# Staphylococcus aureus-conditioned medium and lipid mediator release by male mouse bone marrow-derived macrophages

Bone marrow-derived macrophages from male wild-type mice were either stimulated for 3 h with Staphylococcus aureus-conditioned medium (SACM) or incubated unstimulated in a calcium-containing buffer. Bacterial toxins in SACM activate phospholipases that free polyunsaturated fatty acids from membrane lipids, supplying substrates for cyclooxygenases and lipoxygenases. The released fatty acids and oxylipins were measured in the supernatants.

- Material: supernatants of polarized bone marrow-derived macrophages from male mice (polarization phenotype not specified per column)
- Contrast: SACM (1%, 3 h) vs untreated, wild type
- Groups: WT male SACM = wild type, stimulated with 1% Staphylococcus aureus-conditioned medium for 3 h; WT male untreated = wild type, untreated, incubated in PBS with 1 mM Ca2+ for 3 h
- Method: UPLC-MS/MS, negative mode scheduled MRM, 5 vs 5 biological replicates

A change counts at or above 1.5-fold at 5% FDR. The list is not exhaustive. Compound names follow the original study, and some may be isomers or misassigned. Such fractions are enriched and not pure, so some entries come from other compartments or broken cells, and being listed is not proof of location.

Of 24 compounds tested, 14 were higher and none lower in “WT male SACM” than in “WT male untreated”.

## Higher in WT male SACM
- Docosapentaenoic acid  37×, 5/5 agree, q=0.0004
- EPA  29×, 5/5 agree, q=0.0004
- DHA  28×, 5/5 agree, q=0.0004
- TXB2  14×, 5/5 agree, q=0.002
- Arachidonic acid  13×, 5/5 agree, q=0.0002
- 14-HDHA  6.3×, 5/5 agree, q=0.008
- 4-HDHA (tentative)  5.8×, 5/5 agree, q=0.004
- 11-HETE  5.5×, 5/5 agree, q=0.02
- PGF2alpha  3.8×, 5/5 agree, q=0.01
- 5-HEPE  3.4×, 5/5 agree, q=0.001
- 11-HEPE  2.7×, 5/5 agree, q=0.03
- 15-HEPE  2.6×, 5/5 agree, q=0.004
- 12-HEPE  2.3×, 5/5 agree, q=0.008
- 7-HDHA (tentative)  2.2×, 5/5 agree, q=0.03

Docosapentaenoic acid, EPA and DHA show the steepest increases, and arachidonic acid rises strongly as well. Among the oxygenated products, the thromboxane breakdown product TXB2 shows the largest rise. The polarization state of the macrophages is not specified.